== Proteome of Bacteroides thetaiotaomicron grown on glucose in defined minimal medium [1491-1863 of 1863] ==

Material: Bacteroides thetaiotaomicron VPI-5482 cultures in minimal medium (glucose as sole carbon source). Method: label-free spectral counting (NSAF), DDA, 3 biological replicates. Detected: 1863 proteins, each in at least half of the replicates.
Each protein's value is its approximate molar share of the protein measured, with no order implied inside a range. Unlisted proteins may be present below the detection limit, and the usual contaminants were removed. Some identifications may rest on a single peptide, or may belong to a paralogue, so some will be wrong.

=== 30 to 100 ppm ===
Major outer membrane protein OmpA (BT_0066) [Q8ABP4]; Two-component system response regulator (BT_0223) [Q8AB87]; ABC transporter, ATP-binding protein (BT_0694) [Q8A9X1]; Aldo/keto reductase (BT_1115) [Q8A8Q2]; Pyruvate carboxylase subunit B (BT_1196) [Q8A8H1]; Hydrolase, metal-dependent (BT_1367) [Q8A807]; 4-carboxymuconolactone decarboxylase (BT_1393) [Q8A7Y1]; DUF541 domain-containing protein (BT_1425) [Q8A7U9]; histidine kinase (EC 2.7.13.3) (BT_1528) [Q8A7J6]; Two-component system response regulator (BT_1529) [Q8A7J5]; GCN5-related N-acetyltransferase (BT_1587) [Q8A7D7]; Putative transmembrane sensor (BT_1727) [Q8A6Z8]; Conserved protein, with a weak D-galactarate dehydratase/altronate hydrolase domain (BT_1828) [Q8A6P9]; Putative N-acetylmuramoyl-L-alanine amidase (BT_1922) [Q8A6G2]; tRNA nucleotidyltransferase (BT_1975) [Q8A6B0]; Fe3+ ABC transporter, periplasmic iron-binding protein (BT_2098) [Q8A5Y8]; Haloacid dehalogenase-like hydrolase (BT_2271) [Q8A5G8].
Putative translation initiation inhibitor (BT_2475) [Q8A4X2]; Putative beta-xylosidase (BT_2852) [Q8A3V2]; Glycoside transferase family 4 (BT_2938) [Q8A3L6]; Outer membrane protein (BT_3325) [Q8A2I0]; Riboflavin biosynthesis protein RibD (BT_3728) [Q8A1D8]; Translocation/assembly module TamB (BT_3806) [Q8A161]; OstA-like_N domain-containing protein (BT_3849) [Q8A122]; Putative peptidase (BT_3996) [Q8A0M5]; Beta-hexosaminidase (BT_4337) [Q89ZN9]; Beta-lactamase (BT_4507) [Q89Z70]; GNAT family N-acetyltransferase (BT_4696) [Q89YN5]; Phosphoribosylglycinamide formyltransferase (EC 2.1.2.2) (5'-phosphoribosylglycinamide transformylase) (GAR transformylase) (GART) (purN) [Q8A2E5]; Ion-translocating oxidoreductase complex subunit B (EC 7.-.-.-) (Rnf electron transport complex subunit B) (rnfB) [Q8AA48]; tRNA N6-adenosine threonylcarbamoyltransferase (tsaD) [Q8A997].

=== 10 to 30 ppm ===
DUF1738 domain-containing protein (BT_0010) [Q8ABV0]; Glycoside hydrolase family 23 (BT_0183) [Q8ABC7]; 1-acyl-sn-glycerol-3-phosphate acyltransferase (EC 2.3.1.51) (BT_0243) [Q8AB68]; RNA polymerase ECF-type sigma factor (BT_0248) [Q8AB63]; Xanthan lyase (BT_0257) [Q8AB54]; Putative amidohydrolase (BT_0259) [Q8AB52]; Cation efflux system protein (Outer membrane protein) (BT_0298) [Q8AB14]; Putative aminoglycoside efflux pump (Acriflavine resistance protein) (BT_0305) [Q8AB07]; DUF4252 domain-containing protein (BT_0324) [Q8AAY8]; Glutamine ABC transporter, periplasmic glutamine-binding protein (GlnH) (BT_0327) [Q8AAY5]; Porin (BT_0328) [Q8AAY4]; Putative ATPase (BT_0335) [Q8AAX7]; Xylulose kinase (Xylulokinase) (BT_0350) [Q8AAW2]; Aldose 1-epimerase (EC 5.1.3.3) (BT_0356) [Q8AAV6]; Nucleotide sugar epimerase (BT_0380) [Q8AAT4]; Putative pre-16S rRNA nuclease (BT_0419) [Q8AAP5]; SusD homolog (BT_0440) [Q8AAM4]; Beta-mannosidase (BT_0458) [Q8AAK6]; Outer membrane efflux protein (BT_0560) [Q8AAA5]; Nucleotide sugar epimerase (BT_0600) [Q8AA65].
PS_pyruv_trans domain-containing protein (BT_0603) [Q8AA62]; Putative aminotransferase (BT_0612) [Q8AA53]; DNA recombination protein rmuC-like protein (BT_0637) [Q8AA28]; Thiamine phosphate pyrophosphorylase (BT_0647) [Q8AA18]; Thiamine biosynthesis protein ThiH (BT_0649) [Q8AA16]; Two-component sensor histidine kinase (BT_0654) [Q8AA11]; Two-component system response regulator (BT_0682) [Q8A9Y3]; Putative Na+/H+ exchanger (BT_0685) [Q8A9Y0]; Two-component system response regulator (BT_0690) [Q8A9X5]; Chloramphenicol acetyltransferase (CAT-III) (BT_0702) [Q8A9W3]; DNA repair and recombination protein, putative helicase (BT_0721) [Q8A9U4]; dTDP-4-dehydrorhamnose reductase (EC 1.1.1.133) (BT_0725) [Q8A9U0]; Putative two-component system sensor histidine kinase (BT_0749) [Q8A9R6]; Beta-galactosidase (BT_0757) [Q8A9Q8]; Putative protease (BT_0765) [Q8A9Q0]; Ferredoxin-type protein (BT_0775) [Q8A9P0]; Phosphomethylpyrimidine kinase (BT_0790) [Q8A9M5]; Xylulose kinase (Xylulokinase) (BT_0792) [Q8A9M3]; Putative lipoprotein (BT_0809) [Q8A9K6]; Putative methyltransferase (BT_0853) [Q8A9G2].
DNA polymerase III-like, delta subunit (BT_0889) [Q8A9C6]; Putative patatin-like phospholipase (BT_0896) [Q8A9B9]; Translocation/assembly module TamB (BT_0921) [Q8A996]; Two-component system response regulator (BT_0928) [Q8A989]; ABC transporter permease (BT_0956) [Q8A961]; Two-component system sensor histidine kinase/response regulator, hybrid (One component system) (BT_0958) [Q8A959]; Putative ferredoxin-type protein (BT_0963) [Q8A954]; DUF4846 domain-containing protein (BT_0971) [Q8A946]; Two-component system sensor histidine kinase/response regulator, hybrid (One component system) (BT_0981) [Q8A936]; Putative pectate lyase (BT_1023) [Q8A8Z4]; Alpha-1,2-mannosidase family protein (BT_1032) [Q8A8Y5]; SusD homolog (BT_1039) [Q8A8X8]; DNA helicase (EC 3.6.4.12) (BT_1054) [Q8A8W3]; TonB-like protein (BT_1056) [Q8A8W1]; Putative exonuclease (BT_1057) [Q8A8W0]; Putative oligopeptide transporter (BT_1086) [Q8A8T1]; Ferritin (EC 1.16.3.2) (BT_1109) [Q8A8Q8]; Putative exporter protein (BT_1114) [Q8A8Q3]; Putative outer membrane protein (BT_1162) [Q8A8K5]; Putative transmembrane protein (BT_1164) [Q8A8K3].
DUF4373 domain-containing protein (BT_1173) [Q8A8J4]; Glycosyltransferase, family 8 (BT_1179) [Q8A8I8]; Glycoside transferase family 4 (BT_1180) [Q8A8I7]; Glycoside transferase family 2 (BT_1181) [Q8A8I6]; UDP-N-acetylglucosamine 2-epimerase (BT_1202) [Q8A8G5]; Cytochrome D ubiquinol oxidase subunit I (BT_1210) [Q8A8F7]; Two-component system response regulator (BT_1217) [Q8A8F0]; DUF3845 domain-containing protein (BT_1233) [Q8A8D4]; 2,3-cyclic-nucleotide 2-phosphodiesterase (BT_1236) [Q8A8D1]; TolC family protein (BT_1250) [Q8A8B7]; TPR domain-containing protein (BT_1326) [Q8A848]; Putative alkaline phosphatase (BT_1327) [Q8A847]; DUF3078 domain-containing protein (BT_1328) [Q8A846]; Pyridoxal phosphate homeostasis protein (PLP homeostasis protein) (BT_1332) [Q8A842]; Folylpolyglutamate synthase (BT_1335) [Q8A839]; DUF3352 domain-containing protein (BT_1366) [Q8A808]; Two-component system sensor histidine kinase (BT_1447) [Q8A7S7]; L-lactate permease (BT_1453) [Q8A7S1]; ABC transporter ATP-binding protein (BT_1479) [Q8A7P5]; Two-component system sensor histidine kinase (BT_1483) [Q8A7P1].
Vitamin B12 receptor, outer membrane (BT_1489) [Q8A7N5]; Adenine DNA glycosylase (EC 3.2.2.31) (BT_1498) [Q8A7M6]; Putative transmembrane protein (BT_1541) [Q8A7I3]; Putative petidase (BT_1550) [Q8A7H4]; Metal-dependent phosphohydrolase (BT_1563) [Q8A7G1]; Extracytoplasmic function alternative sigma factor (BT_1569) [Q8A7F5]; Ferrous iron transport protein B (BT_1592) [Q8A7D2]; Putative ferredoxin (BT_1594) [Q8A7D0]; Putative membrane protein (BT_1623) [Q8A7A2]; Putative secreted sulfatase (BT_1624) [Q8A7A1]; Mannose-1-phosphate guanyltransferase (BT_1633) [Q8A792]; Two-component system sensor histidine kinase (BT_1661) [Q8A764]; Acetyltransf_6 domain-containing protein (BT_1684) [Q8A741]; TPR domain-containing protein (BT_1690) [Q8A735]; Oxaloacetate decarboxylase beta chain (BT_1696) [Q8A729]; DUF4924 family protein (BT_1731) [Q8A6Z4]; Two-component system sensor histidine kinase/response regulator, hybrid (One component system) (BT_1734) [Q8A6Z1]; Glycine betaine transport ATP-binding protein (BT_1751) [Q8A6X4]; Two-component system sensor histidine kinase/response regulator, hybrid (One component system) (BT_1754) [Q8A6X1]; DUF4960 domain-containing protein (BT_1761) [Q8A6W5].
Putative alpha-1,2-mannosidase (BT_1769) [Q8A6V7]; Putative transmembrane protein (BT_1770) [Q8A6V6]; Putative cell surface protein (BT_1792) [Q8A6T4]; Conserved protein, with rhomboid family domain (BT_1807) [Q8A6R9]; Conserved protein, with weak BamHI domain (BT_1809) [Q8A6R7]; Lipid A phosphoethanolamine transferase (BT_1813) [Q8A6R3]; Two-component system sensor histidine kinase (BT_1833) [Q8A6P4]; Thiamine biosynthesis protein ThiH (BT_1836) [Q8A6P1]; Periplasmic beta-glucosidase (BT_1872) [Q8A6K9]; Lipoprotein (BT_1927) [Q8A6F7]; Fe3+ ABC transporter, ATP-binding protein (BT_1950) [Q8A6D4]; Phosphoenolpyruvate synthase/pyruvate phosphate dikinase (BT_1972) [Q8A6B3]; Glutamate dehydrogenase (BT_1973) [Q8A6B2]; Rpn family recombination-promoting nuclease/putative transposase (BT_2030) [Q8A656]; Cation efflux system protein (BT_2038) [Q8A648]; Putative outer membrane efflux protein (BT_2040) [Q8A646]; RNA polymerase sigma factor (BT_2044) [Q8A642]; TonB-dependent receptor (BT_2094) [Q8A5Z2]; Putative surface layer protein (BT_2095) [Q8A5Z1]; SusC homolog (BT_2107) [Q8A5X9].
Putative lipoprotein (BT_2135) [Q8A5V1]; DUF1016 family protein (BT_2139) [Q8A5U9]; 4-alpha-glucanotransferase (EC 2.4.1.25) (Amylomaltase) (Disproportionating enzyme) (BT_2146) [Q8A5U2]; Glycoside transferase family 4 (BT_2148) [Q8A5U0]; 7,8-dihydroneopterin aldolase (EC 4.1.2.25) (BT_2149) [Q8A5T9]; Putative regulatory protein (BT_2160) [Q8A5S8]; Putative haloacid dehalogenase-like family hydrolase (BT_2180) [Q8A5Q8]; Putative biotin--(Acetyl-CoA carboxylase) synthetase (BT_2238) [Q8A5K1]; Putative outer membrane protein TolC (BT_2253) [Q8A5I6]; Integrase protein (BT_2267) [Q8A5H2]; Putative permease (BT_2276) [Q8A5G3]; Putative ribose phosphate pyrophosphokinase (BT_2279) [Q8A5G0]; Fimbrillin family protein (BT_2317) [Q8A5C2]; DUF3800 domain-containing protein (BT_2328) [Q8A5B1]; DUF3800 domain-containing protein (BT_2353) [Q8A589]; Transcriptional regulator (BT_2360) [Q8A582]; SusC homolog (BT_2364) [Q8A578]; DinB_2 domain-containing protein (BT_2370) [Q8A572]; DUF3858 domain-containing protein (BT_2373) [Q8A569]; DUF3857 domain-containing protein (BT_2374) [Q8A568].
23S rRNA (Adenine(2030)-N(6))-methyltransferase RlmJ (BT_2385) [Q8A557]; AsnC family transcriptional regulator (BT_2386) [Q8A556]; Putative TonB-dependent transmembrane receptor (BT_2390) [Q8A552]; DNA-3-methyladenine glycosylase I (BT_2400) [Q8A544]; AAA_14 domain-containing protein (BT_2405) [Q8A539]; Putative collagenase (BT_2412) [Q8A532]; Putative permease (BT_2417) [Q8A527]; 5'-nucleotidase (BT_2440) [Q8A507]; RNA polymerase ECF-type sigma factor (BT_2463) [Q8A4Y4]; Putative ABC transporter, ATP-binding protein (BT_2496) [Q8A4V1]; Putative sugar transporter (BT_2568) [Q8A4N1]; Beta-lactamase-like protein (BT_2578) [Q8A4M1]; SusC homolog (BT_2626) [Q8A4H3]; Putative lipoprotein (BT_2657) [Q8A4E2]; Tetratricopeptide repeat family protein (BT_2663) [Q8A4D6]; DUF4377 domain-containing protein (BT_2676a) [E7MCA6]; Putative TetR transcriptional regulator (BT_2689) [Q8A4B4]; DNA mismatch repair protein mutS (BT_2697) [Q8A4A6]; Putative membrane-associated HD superfamily hydrolase (BT_2749) [Q8A454]; Dynamin_N domain-containing protein (BT_2777) [Q8A427].
SusC homolog (BT_2894) [Q8A3R0]; Six-hairpin glycosidase-like protein (BT_2899) [Q8A3Q5]; Lipoprotein (BT_2926) [Q8A3M8]; Putative glycosyltransferase (BT_2937) [Q8A3L7]; Glycoside transferase family 4 (BT_2946) [Q8A3K8]; Glycoside transferase family 2 (BT_2947) [Q8A3K7]; GH115_C domain-containing protein (BT_2958) [Q8A3J6]; SWIM Zn-finger domain protein (BT_3004) [Q8A3F0]; Regulator of chromosome condensation, RCC1 (BT_3006) [Q8A3E8]; Putative mechano-sensitive ion channel (BT_3018) [Q8A3D6]; Putative anti-sigma factor (BT_3038) [Q8A3B6]; 2,6-beta-D-fructofuranosidase (BT_3082) [Q8A373]; Alpha-xylosidase (BT_3085) [Q8A370]; TPR_REGION domain-containing protein (BT_3111) [Q8A344]; DUF3408 domain-containing protein (BT_3141) [Q8A314]; DUF6562 domain-containing protein (BT_3148) [Q8A307]; Putative Fe-S oxidoreductase (BT_3168) [Q8A2Y7]; Putative metal ABC transporter, ATP-binding protein (BT_3248) [Q8A2Q7]; SusC homolog (BT_3271) [Q8A2N4]; DUF5117 domain-containing protein (BT_3275) [Q8A2N0].
Peptidase M10A/M12B (BT_3276) [Q8A2M9]; SusC homolog (BT_3279) [Q8A2M6]; Putative integral membrane protein (BT_3288) [Q8A2L7]; Dipeptidyl-peptidase (EC 3.4.14.-) (BT_3289) [Q8A2L6]; Fructokinase (BT_3305) [Q8A2K0]; SusC homolog (BT_3310) [Q8A2J5]; Two-component system sensor histidine kinase/response regulator, hybrid (One-component system) (BT_3334) [Q8A2H1]; Putative unsaturated glucuronyl hydrolase (BT_3348) [Q8A2F7]; Heptosyltransferase (BT_3362) [Q8A2E3]; Tyrosine protein kinase, active site (BT_3364) [Q8A2E1]; Glycoside transferase family 2 (BT_3366) [Q8A2D9]; Glycoside transferase family 4 (BT_3369) [Q8A2D6]; Glycoside transferase family 2 (BT_3370) [Q8A2D5]; Glycoside transferase family 2 (BT_3371) [Q8A2D4]; Nucleotide sugar transaminase (BT_3376) [Q8A2C9]; Glycoside transferase family 2 (BT_3379) [Q8A2C6]; DUF5722 domain-containing protein (BT_3381) [Q8A2C4]; AAA-ATPase_like domain-containing protein (BT_3432) [Q8A274]; Cell division protein FtsQ (BT_3446) [Q8A260]; Putative peptidase (BT_3464) [Q8A242].
Two-component system sensor histidine kinase/response regulator, hybrid (One-component system) (BT_3465) [Q8A241]; Putative ATPase (BT_3490) [Q8A218]; DUF1680 family protein (BT_3531) [Q8A1X7]; Aldose 1-epimerase (EC 5.1.3.3) (BT_3532) [Q8A1X6]; Putative TonB-dependent receptor (BT_3565) [Q8A1U3]; Putative ribokinase (BT_3576) [Q8A1T2]; Putative dehydrogenase (BT_3586) [Q8A1S3]; ATPase (BT_3618) [Q8A1P1]; Outer membrane insertion signal domain protein (BT_3631) [Q8A1M8]; Na+/H+ anti-porter (BT_3638) [Q8A1M3]; SusD homolog (BT_3671) [Q8A1J0]; Beta-glucanase (BT_3685) [Q8A1H6]; Putative acetyltransferase (BT_3688) [Q8A1H3]; Putative membrane protein (BT_3690) [Q8A1H1]; UDP-2,3-diacylglucosamine hydrolase (BT_3697) [Q8A1G4]; Pseudouridine synthase (EC 5.4.99.-) (BT_3712) [Q8A1F4]; NigD-like protein (BT_3715) [Q8A1F1]; Two-component system sensor histidine kinase/response regulator, hybrid (One-component system) (BT_3738) [Q8A1C8]; Alpha-1,2-mannosidase, putative (BT_3773) [Q8A193]; IPT/TIG domain-containing protein (BT_3787) [Q8A179].
SusC homolog (BT_3788) [Q8A178]; SusD homolog (BT_3789) [Q8A177]; RteB, two-component system response regulator (BT_3801) [Q8A166]; Putative zinc protease (BT_3803) [Q8A164]; Cell shape-determining protein MreC (Cell shape protein MreC) (BT_3814) [Q8A153]; Gliding motility lipoprotein GldH (BT_3818) [Q8A149]; TPR_REGION domain-containing protein (BT_3827) [Q8A142]; Beta-N-hexosaminidase, glycosyl hyrolase family 20 (BT_3868) [Q8A103]; Exodeoxyribonuclease 7 large subunit (EC 3.1.11.6) (BT_3890) [Q8A0Y1]; DUF975 family protein (BT_3893) [Q8A0X8]; Putative thiol:disulfide interchange protein DsbE (BT_3897) [Q8A0X4]; Transcriptional regulator (BT_3899) [Q8A0X2]; ATP-dependent DNA helicase recQ (BT_3938) [Q8A0T3]; DUF4827 domain-containing protein (BT_3949) [Q8A0S2]; SusC homolog (BT_3952) [Q8A0R9]; Transcriptional regulator (BT_3957) [Q8A0R4]; Alpha-1,2-mannosidase-like protein (BT_3960) [Q8A0R1]; DUF4302 domain-containing protein (BT_3961) [Q8A0R0]; Glycoside hydrolase family 92 (BT_3962) [Q8A0Q9]; Putative alpha-1,2-mannosidase (BT_3965) [Q8A0Q6].
TonB-dependent receptor domain protein (BT_3977) [Q8A0P4]; SusC homolog (BT_3983) [Q8A0N8]; Lipoprotein (BT_3985) [Q8A0N6]; Putative peptidoglycan bound protein (BT_3988) [Q8A0N3]; PriX domain-containing protein (BT_3989) [Q8A0N2]; Putative alpha-1,2-mannosidase (BT_3990) [Q8A0N1]; Lipid-A-disaccharide synthase (EC 2.4.1.182) (BT_4004) [Q8A0L7]; site-specific DNA-methyltransferase (adenine-specific) (EC 2.1.1.72) (BT_4011) [Q8A0L0]; Putative ABC transporter ATP-binding protein (BT_4052) [Q8A0G9]; DUF6377 domain-containing protein (BT_4069) [Q8A0F2]; Sialic acid-specific 9-O-acetylesterase (BT_4091) [Q8A0D0]; Lipolytic enzyme, G-D-S-L family (BT_4096) [Q8A0C5]; Radical SAM core domain-containing protein (BT_4125) [Q8A096]; SusC homolog (BT_4135) [Q8A086]; Transmembrane protein (BT_4191) [Q8A030]; Putative transcriptional regulator (BT_4199) [Q8A022]; Phosphohydrolase (BT_4208) [Q8A013]; TPM_phosphatase domain-containing protein (BT_4213) [Q8A008]; Hydrolase of the alpha/beta superfamily (BT_4214) [Q8A007]; Peptidase_M15_3 domain-containing protein (BT_4219) [Q8A002].
Putative transcriptional regulator (BT_4229) [Q89ZZ2]; beta-galactosidase (EC 3.2.1.23) (Lactase) (BT_4241) [Q89ZY0]; DUF4847 domain-containing protein (BT_4261) [Q89ZW0]; AAA-ATPase_like domain-containing protein (BT_4293) [Q89ZT3]; DAGKc domain-containing protein (BT_4322) [Q89ZQ4]; Putative efflux ABC transporter, permease protein (BT_4325) [Q89ZQ1]; DUF4203 domain-containing protein (BT_4352) [Q89ZM5]; LPS export ABC transporter periplasmic protein LptC (BT_4369) [Q89ZK8]; O-GlcNAcase BT_4395 (BT_4395) [Q89ZI2]; Putative anti-sigma factor (BT_4403) [Q89ZH4]; AAA-ATPase_like domain-containing protein (BT_4445) [Q89ZD2]; Putative dehydrogenase (BT_4449) [Q89ZC8]; Outer membrane protein (BT_4481) [Q89Z96]; Voltage-gated K+ channel protein (BT_4486) [Q89Z91]; Putative oxidoreductase (BT_4496) [Q89Z81]; UPF0056 inner membrane protein (BT_4504) [Q89Z73]; Putative zinc-type alcohol dehydrogenase (BT_4512) [Q89Z65]; DUF1016 domain-containing protein (BT_4519) [Q89Z58]; Putative type I restriction enzyme S.BthVORF4518AP (BT_4520) [Q89Z57]; Mrr_cat domain-containing protein (BT_4531) [Q89Z46].
Type I restriction enzyme endonuclease subunit (R protein) (EC 3.1.21.3) (BT_4535) [Q89Z42]; Cell filamentation protein Fic (BT_4539) [Q89Z38]; YbbR-like domain-containing protein (BT_4593) [Q89YY7]; Putative transcriptional regulator (BT_4599) [Q89YY1]; site-specific DNA-methyltransferase (adenine-specific) (EC 2.1.1.72) (BT_4627) [Q89YV4]; Transmembrane protein (BT_4629) [Q89YV2]; DUF4958 domain-containing protein (BT_4661) [Q89YS0]; Orphan protein (BT_4741) [Q89YJ1]; Cytosine-specific methyltransferase (EC 2.1.1.37) (BT_4754) [Q89YH8]; Putative two-component system sensor histidine kinase, putative heat shock protein (BT_4755) [Q89YH7]; Serine-type anaerobic sulfatase-maturating enzyme (chuR) [Q02550]; DNA primase (EC 2.7.7.101) (dnaG) [Q8A0T9]; L-fucose isomerase (fucI) [Q9RQ13]; Tetraacyldisaccharide 4'-kinase (lpxK) [Q8A6K1]; Transcription-repair-coupling factor (TRCF) (EC 3.6.4.-) (mfd) [Q8AB59]; UDP-N-acetylglucosamine 1-carboxyvinyltransferase (murA) [Q8A681]; NAD kinase (nadK) [Q8A0V4]; Polyphosphate kinase (EC 2.7.4.1) (ATP-polyphosphate phosphotransferase) (Polyphosphoric acid kinase) (ppk) [Q8A667]; Primosomal protein N' (EC 3.6.4.-) (ATP-dependent helicase PriA) (priA) [Q8A451]; Ribosome maturation factor RimM (rimM) [Q8A682].
Probable dual-specificity RNA methyltransferase RlmN (rlmN) [Q89ZK5]; Ion-translocating oxidoreductase complex subunit G (EC 7.-.-.-) (Rnf electron transport complex subunit G) (rnfG) [Q8AA45]; Holliday junction branch migration complex subunit RuvA (ruvA) [Q8A6A7]; Glucan 1,4-alpha-glucosidase SusB (susB) [G8JZS4]; Regulatory protein SusR (susR) [Q8A1F9]; Sec-independent protein translocase protein TatC (tatC) [Q8A0B8]; UvrABC system protein C (uvrC) [Q8A2N9]; Endoribonuclease YbeY (ybeY) [Q8A2M2].

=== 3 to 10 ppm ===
Putative ABC transporter, ATP-binding protein (BT_0073) [Q8ABN7]; Two-component system sensor histidine kinase/response regulator, hybrid (One component system) (BT_0267) [Q8AB44]; Putative Na+/sulfate symporter (BT_0412) [Q8AAQ2]; Beta-hexosaminidase (BT_0506) [Q8AAF9]; Prokaryotic ATPase (BT_0660) [Q8AA05]; Putative permease (BT_0821) [Q8A9J4]; Putative sodium/proton antiporter (BT_1101) [Q8A8R6]; Two-component system sensor histidine kinase/response regulator, hybrid (One component system) (BT_1183) [Q8A8I4]; Alpha-L-fucosidase (BT_1842) [Q8A6N5]; Alpha-1,2-mannosidase (BT_2199) [Q8A5N9]; Cation-transporting ATPase, P-type, putative zinc-transporting ATPase (BT_2512) [Q8A4T5]; Putative alpha-1,6-mannanase (BT_2623) [Q8A4H6].
Histidine ammonia-lyase (EC 4.3.1.3) (BT_2690) [Q8A4B3]; Two-component system sensor histidine kinase/response regulator, hybrid (One component system) (BT_2826) [Q8A3X8]; Peptidase M12B domain-containing protein (BT_3066) [Q8A388]; DUF5117 domain-containing protein (BT_3282) [Q8A2M3]; Uncharacterized protein (BT_3382) [AB5-1_Cage1_bin.90_00760]; TonB-dependent receptor plug domain-containing protein (BT_3508) [Q8A200]; Amidase enhancer (BT_3621) [Q8A1N8]; Neuraminidase (BT_3686) [Q8A1H5]; Two-component system sensor histidine kinase (BT_3805) [Q8A162]; Rod shape-determining protein rodA (BT_3817) [Q8A150]; DNA-binding transcriptional activator of the SARP family (BT_3853) [Q8A118]; SusC homolog (BT_3854) [Q8A117].
Putative transport-related membrane protein (BT_3902) [Q8A0W9]; SusC homolog (BT_3958) [Q8A0R3]; Putative alpha-1,2-mannosidase (BT_3994) [Q8A0M7]; Two-component system sensor histidine kinase/response regulator, hybrid (One-component system) (BT_4178) [Q8A043]; SusC homolog (BT_4247) [Q89ZX4]; Putative anti-sigma factor (BT_4635) [Q89YU6]; Glycoside hydrolase family 95 (BT_4682) [Q89YP9]; KAP NTPase domain-containing protein (BT_4745) [Q89YI7]; Alpha-1,3-galactosidase B (glaB) [Q89ZX0]; Urocanate hydratase (Urocanase) (EC 4.2.1.49) (Imidazolonepropionate hydrolase) (hutU) [Q8A4A9].